# Saccharomyces cerevisiae MST1 Threonine--tRNA ligase, mitochondrial [P07236]

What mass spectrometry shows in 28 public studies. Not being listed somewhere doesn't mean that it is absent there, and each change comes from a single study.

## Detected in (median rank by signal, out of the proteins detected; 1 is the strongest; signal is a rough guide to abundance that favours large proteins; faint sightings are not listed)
cultured cells  no. 2100 of 3900 (20 studies, middle half 1800 to 2400)

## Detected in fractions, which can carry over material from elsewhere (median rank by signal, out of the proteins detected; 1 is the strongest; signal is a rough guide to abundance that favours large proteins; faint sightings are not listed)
cultured cells, mitochondria  no. 710 of 2700 (6 studies, 180 to 900)

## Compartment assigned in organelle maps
mitochondrion  yeast cells

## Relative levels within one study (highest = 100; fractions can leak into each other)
fractions of cultured cells: 3,000 g pellet 100, 1,000 g pellet 73, 6,000 g pellet 26

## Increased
rpn4 deletion vs wild type, both untreated [wild-type Saccharomyces cerevisiae cells grown in SCD medium]: 1.6-fold (n=4)
atg13 pho81 double deletion vs wild type, both under phosphate starvation [Saccharomyces cerevisiae W303-derived yeast cells]: 1.5-fold (n=3)

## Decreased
nitrogen limitation (C/N 30) vs carbon limitation [Saccharomyces cerevisiae chemostat cultures at dilution rate 0.2 per hour]: 1.4-fold (n=2)
nitrogen limitation (C/N 50) vs carbon limitation [Saccharomyces cerevisiae chemostat cultures at dilution rate 0.2 per hour]: 1.6-fold (n=2)
nitrogen limitation (C/N 115) vs carbon limitation [Saccharomyces cerevisiae chemostat cultures at dilution rate 0.2 per hour]: 1.8-fold (n=2)
2 h recovery vs YPE growth, wild type [Saccharomyces cerevisiae cells]: 1.6-fold (n=3)

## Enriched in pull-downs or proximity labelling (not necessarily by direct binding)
Pwp2-GFP pull-down vs GFP alone, both with b2-DHFR clogger induced [GFP-Trap pull-downs from baker's yeast cells]: quantified only in Pwp2 clogger (n=4)